Title: TG 18:3_20:5_20:5

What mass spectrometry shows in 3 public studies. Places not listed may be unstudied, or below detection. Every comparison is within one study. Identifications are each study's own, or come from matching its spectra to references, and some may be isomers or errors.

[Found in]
skeletal muscle (Danio rerio); 1 study
liver (Mus musculus); 1 study
blood plasma (Mus musculus); 1 study

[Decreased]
high-fat diet for 10 weeks vs chow diet, both in adult mice — blood plasma of male C57BL/6 mice — 42× (n=10)
hepatocyte-specific Fitm2 knockout vs floxed control — liver of chow-fed mice — 2.3× (n=5)